ARHGDIA, Rho GDP-dissociation inhibitor 1 in Cavia porcellus

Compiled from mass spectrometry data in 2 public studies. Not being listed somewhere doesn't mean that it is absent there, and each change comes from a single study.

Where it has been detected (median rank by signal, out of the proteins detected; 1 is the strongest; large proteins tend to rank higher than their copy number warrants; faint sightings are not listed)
• choroid; #290 of 6700 (1 study)
• cochlea; #150 of 1300 (1 study)
• sclera; #430 of 6100 (1 study)
• retina; #770 of 6600 (1 study)